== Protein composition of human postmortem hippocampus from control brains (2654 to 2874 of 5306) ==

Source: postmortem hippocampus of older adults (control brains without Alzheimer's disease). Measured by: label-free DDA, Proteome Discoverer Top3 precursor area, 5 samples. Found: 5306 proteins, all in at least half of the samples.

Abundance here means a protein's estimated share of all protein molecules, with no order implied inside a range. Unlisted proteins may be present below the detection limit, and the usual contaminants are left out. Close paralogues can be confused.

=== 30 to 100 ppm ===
• AFG1L, AFG1-like ATPase
• CCDC136, Coiled-coil domain-containing protein 136
• CLCN3, H(+)/Cl(-) exchange transporter 3
• DLGAP2, Disks large-associated protein 2
• EIF3F, Eukaryotic translation initiation factor 3 subunit F
• EIF4G3, Eukaryotic translation initiation factor 4 gamma 3
• FAM241B, Protein FAM241B
• HOOK1, Protein Hook homolog 1
• MRPL24, Large ribosomal subunit protein uL24m
• OSCP1, Protein OSCP1
• RGS12, Regulator of G-protein signaling 12
• SHPK, Sedoheptulokinase
• TAOK3, Serine/threonine-protein kinase TAO3
• TATDN1, Deoxyribonuclease TATDN1

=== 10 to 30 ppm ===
• ACADSB, Short/branched chain specific acyl-CoA dehydrogenase, mitochondrial
• ACOT8, Acyl-coenzyme A thioesterase 8
• ACSS2, Acetyl-coenzyme A synthetase, cytoplasmic
• ACTN4, Alpha-actinin-4
• ACY1, Aminoacylase-1
• ADCY2, Adenylate cyclase type 2
• ADK, Adenosine kinase
• ADORA1, Adenosine receptor A1
• ADSL, Adenylosuccinate lyase
• ANKS1B, Ankyrin repeat and sterile alpha motif domain-containing protein 1B
• APLP2, Amyloid beta precursor like protein 2
• APOD, Apolipoprotein D
• APPL2, DCC-interacting protein 13-beta
• ARIH1, E3 ubiquitin-protein ligase ARIH1
• ARL2, ADP-ribosylation factor-like protein 2
• ARL8A, ADP-ribosylation factor-like protein 8A
• ARSA, Arylsulfatase A
• ASPH, Aspartyl/asparaginyl beta-hydroxylase
• ATP2C1, Calcium-transporting ATPase type 2C member 1
• B3GAT3, Galactosylgalactosylxylosylprotein 3-beta-glucuronosyltransferase 3
• BCAP29, B-cell receptor-associated protein 29
• BID, BH3-interacting domain death agonist
• BMPR2, Bone morphogenetic protein receptor type-2
• BORCS6, BLOC-1-related complex subunit 6
• CA14, Carbonic anhydrase 14
• CALB1, Calbindin
• CAMKK2, Calcium/calmodulin-dependent protein kinase kinase 2
• CAMLG, Guided entry of tail-anchored proteins factor CAMLG
• CAPRIN1, Caprin-1
• CAPZB, F-actin-capping protein subunit beta
• CARMIL1, F-actin-uncapping protein LRRC16A
• CC2D1B, Coiled-coil and C2 domain-containing protein 1B
• CCDC93, Coiled-coil domain-containing protein 93
• CD38, ADP-ribosyl cyclase/cyclic ADP-ribose hydrolase 1
• CD99L2, CD99 antigen-like protein 2
• CDH11, Cadherin-11
• CDV3, Protein CDV3 homolog
• CELSR2, Cadherin EGF LAG seven-pass G-type receptor 2
• CERT1, Ceramide transfer protein
• CLINT1, Clathrin interactor 1
• CLMN, Calmin
• CNOT3, CCR4-NOT transcription complex subunit 3
• COPE, Coatomer subunit epsilon
• CPNE2, Copine-2
• CRBN, Protein cereblon
• CSNK1E, Casein kinase I isoform epsilon
• CTNNA3, Catenin alpha-3
• CTPS1, CTP synthase 1
• CTPS2, CTP synthase 2
• CXADR, Coxsackievirus and adenovirus receptor
• CYTH1, Cytohesin-1
• DAGLB, Diacylglycerol lipase-beta
• DAZAP1, DAZ-associated protein 1
• DCLK2, Serine/threonine-protein kinase DCLK2
• DCTN6, Dynactin subunit 6
• DDI2, Protein DDI1 homolog 2
• DDOST, Dolichyl-diphosphooligosaccharide--protein glycosyltransferase 48 kDa subunit
• DGKA, Diacylglycerol kinase alpha
• DGUOK, Deoxyguanosine kinase, mitochondrial
• DHODH, Dihydroorotate dehydrogenase (quinone), mitochondrial
• DLG2, Disks large homolog 2
• DNAJC3, DnaJ homolog subfamily C member 3
• DOCK1, Dedicator of cytokinesis protein 1
• EIF2B2, Translation initiation factor eIF2B subunit beta
• EIF2B4, Translation initiation factor eIF2B subunit delta
• EIF2B5, Translation initiation factor eIF2B subunit epsilon
• EIF3G, Eukaryotic translation initiation factor 3 subunit G
• EMC2, ER membrane protein complex subunit 2
• ERLEC1, Endoplasmic reticulum lectin 1
• F3, Tissue factor
• FAM169A, Soluble lamin-associated protein of 75 kDa
• FBXO44, F-box only protein 44
• FDX2, Ferredoxin-2, mitochondrial
• FERRY3, Ferry endosomal RAB5 effector complex subunit 3
• FIS1, Mitochondrial fission 1 protein
• GABARAP, Gamma-aminobutyric acid receptor-associated protein
• GAN, Gigaxonin
• GATD1, Glutamine amidotransferase-like class 1 domain-containing protein 1
• GCA, Grancalcin
• GFM1, Elongation factor G, mitochondrial
• GLB1, Beta-galactosidase
• GMDS, GDP-mannose 4,6 dehydratase
• GNPDA1, Glucosamine-6-phosphate deaminase 1
• H1-10, Histone H1.10
• HCCS, Holocytochrome c-type synthase
• HECTD1, E3 ubiquitin-protein ligase HECTD1
• HECTD3, E3 ubiquitin-protein ligase HECTD3
• HNRNPD, Heterogeneous nuclear ribonucleoprotein D0
• HSPA1L, Heat shock 70 kDa protein 1-like
• HSPBP1, Hsp70-binding protein 1
• IGFBP5, Insulin-like growth factor-binding protein 5
• IGSF1, Immunoglobulin superfamily member 1
• IPO5, Importin-5
• IQSEC3, IQ motif and SEC7 domain-containing protein 3
• KCND3, A-type voltage-gated potassium channel KCND3
• KCNJ10, ATP-sensitive inward rectifier potassium channel 10
• KCNJ6, G protein-activated inward rectifier potassium channel 2
• KIAA1671, Uncharacterized protein KIAA1671
• KLC4, Kinesin light chain 4
• LMAN2, Vesicular integral-membrane protein VIP36
• LMTK3, Serine/threonine-protein kinase LMTK3
• LPCAT4, Lysophospholipid acyltransferase LPCAT4
• LSM3, U6 snRNA-associated Sm-like protein LSm3
• LSM4, U6 snRNA-associated Sm-like protein LSm4
• LYSMD2, LysM and putative peptidoglycan-binding domain-containing protein 2
• MAPK9, Mitogen-activated protein kinase 9
• MOB4, MOB-like protein phocein
• MON2, Protein MON2 homolog
• MRI1, Methylthioribose-1-phosphate isomerase
• MRPL18, Large ribosomal subunit protein uL18m
• MTMR9, Myotubularin-related protein 9
• MYG1, MYG1 exonuclease
• MYL6B, Myosin light chain 6B
• NAMPT, Nicotinamide phosphoribosyltransferase
• NAV1, Neuron navigator 1
• NDUFAF6, NADH dehydrogenase (ubiquinone) complex I, assembly factor 6
• NEMF, Ribosome quality control complex subunit NEMF
• NLRX1, NLR family member X1
• NOS1, Nitric oxide synthase 1
• NRXN2, Neurexin-2
• NUDT18, 8-oxo-dGDP phosphatase NUDT18
• OSTF1, Osteoclast-stimulating factor 1
• OTUD6B, Deubiquitinase OTUD6B
• PAIP1, Polyadenylate-binding protein-interacting protein 1
• PAXX, Protein PAXX
• PDLIM4, PDZ and LIM domain protein 4
• PDPR, Pyruvate dehydrogenase phosphatase regulatory subunit, mitochondrial
• PGGT1B, Geranylgeranyl transferase type-1 subunit beta
• PI4K2A, Phosphatidylinositol 4-kinase type 2-alpha
• PITPNM1, Membrane-associated phosphatidylinositol transfer protein 1
• PITPNM3, Membrane-associated phosphatidylinositol transfer protein 3
• POLR2M, DNA-directed RNA polymerase II subunit GRINL1A, isoforms 4/5
• PPAT, Amidophosphoribosyltransferase
• PRKN, E3 ubiquitin-protein ligase parkin
• PRMT1, Protein arginine N-methyltransferase 1
• PRPF6, Pre-mRNA-processing factor 6
• PRRC2C, Protein PRRC2C
• PTPMT1, Phosphatidylglycerophosphatase and protein-tyrosine phosphatase 1
• PTPRF, Receptor-type tyrosine-protein phosphatase F
• RABL3, Rab-like protein 3
• RAC3, Ras-related C3 botulinum toxin substrate 3
• RARS1, Arginine--tRNA ligase, cytoplasmic
• RCC2, Protein RCC2
• RDH14, Retinol dehydrogenase 14
• RENBP, N-acylglucosamine 2-epimerase
• RIMS2, Regulating synaptic membrane exocytosis protein 2
• RPE, Ribulose-phosphate 3-epimerase
• RPLP0, Large ribosomal subunit protein uL10
• RSU1, Ras suppressor protein 1
• S100A13, Protein S100-A13
• SAP18, Histone deacetylase complex subunit SAP18
• SASH1, SAM and SH3 domain-containing protein 1
• SCAMP2, Secretory carrier-associated membrane protein 2
• SCO2, Protein SCO2 homolog, mitochondrial
• SERINC1, Serine incorporator 1
• SERPINB1, Leukocyte elastase inhibitor
• SERPINE2, Glia-derived nexin
• SFXN4, Sideroflexin-4
• SIAE, Sialate O-acetylesterase
• SKIC3, Superkiller complex protein 3
• SLC2A13, Proton myo-inositol cotransporter
• SLC4A3, Anion exchange protein 3
• SMYD3, Histone-lysine N-methyltransferase SMYD3
• SNX17, Sorting nexin-17
• SORCS3, VPS10 domain-containing receptor SorCS3
• SPIRE1, Protein spire homolog 1
• SPRYD4, SPRY domain-containing protein 4
• SQSTM1, Sequestosome-1
• SRRM2, Serine/arginine repetitive matrix protein 2
• SSTR2, Somatostatin receptor type 2
• STMN2, Stathmin-2
• SUCLG2, Succinate--CoA ligase [GDP-forming] subunit beta, mitochondrial
• SYT7, Synaptotagmin-7
• TANC1, Protein TANC1
• TANGO2, Transport and Golgi organization protein 2 homolog
• TAOK2, Serine/threonine-protein kinase TAO2
• TBC1D4, TBC1 domain family member 4
• TBK1, Serine/threonine-protein kinase TBK1
• TCEAL3, Transcription elongation factor A protein-like 3
• TCERG1, Transcription elongation regulator 1
• TENM4, Teneurin-4
• TESC, Calcineurin B homologous protein 3
• TGFBI, Transforming growth factor-beta-induced protein ig-h3
• TIMM29, Mitochondrial import inner membrane translocase subunit Tim29
• TM9SF3, Transmembrane 9 superfamily member 3
• TMED9, Transmembrane emp24 domain-containing protein 9
• TMEM160, Transmembrane protein 160
• TMEM9, Proton-transporting V-type ATPase complex assembly regulator TMEM9
• TMT1B, Thiol S-methyltransferase TMT1B
• TMX1, Thioredoxin-related transmembrane protein 1
• TMX4, Thioredoxin-related transmembrane protein 4
• TNPO1, Transportin-1
• TNPO2, Transportin-2
• TOM1L2, TOM1-like protein 2
• TRAPPC4, Trafficking protein particle complex subunit 4
• TRIM32, E3 ubiquitin-protein ligase TRIM32
• TRPV2, Transient receptor potential cation channel subfamily V member 2
• TSC22D4, TSC22 domain family protein 4
• TTYH3, Protein tweety homolog 3
• TUBGCP3, Gamma-tubulin complex component 3
• UBQLN2, Ubiquilin-2
• UCKL1, Uridine-cytidine kinase-like 1
• UPF2, Regulator of nonsense transcripts 2
• VAMP7, Vesicle-associated membrane protein 7
• VTA1, Vacuolar protein sorting-associated protein VTA1 homolog
• WDR17, WD repeat-containing protein 17
• YJEFN3, YjeF N-terminal domain-containing protein 3